Nucleoporin NUP53 (NUP35), Gallus gallus

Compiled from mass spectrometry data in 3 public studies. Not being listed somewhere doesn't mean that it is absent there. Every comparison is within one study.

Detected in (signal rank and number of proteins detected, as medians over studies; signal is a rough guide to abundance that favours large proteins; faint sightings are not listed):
- DT40 cells | rank 1700 of 5100 (2 studies, 1400 to 2100)
- brain | rank 2700 of 6300 (1 study)

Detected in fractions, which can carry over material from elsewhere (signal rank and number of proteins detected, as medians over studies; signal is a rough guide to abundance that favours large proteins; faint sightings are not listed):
- DT40 cells, chromatin | rank 880 of 4200 (1 study)